## Equus caballus Alanine--tRNA ligase (AARS1)

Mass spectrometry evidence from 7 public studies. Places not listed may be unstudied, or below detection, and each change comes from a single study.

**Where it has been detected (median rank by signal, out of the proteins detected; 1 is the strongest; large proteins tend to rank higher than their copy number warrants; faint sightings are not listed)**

- myofibroblasts | no. 93 of 3200 (1 study)
- synovial fluid | no. 400 of 670 (1 study)
- common digital extensor tendon | no. 1100 of 3800 (1 study)
- superficial digital flexor tendon | no. 1200 of 4600 (1 study)
- left ventricle | no. 950 of 2700 (1 study)
- left atrium | no. 1000 of 2800 (2 studies, 980 to 1000)
- right atrium | no. 1000 of 3000 (1 study)
- deep digital flexor tendon | no. 1200 of 3900 (1 study)
- endometrium | no. 1000 of 2000 (1 study)
- articular cartilage | no. 1500 of 3000 (1 study)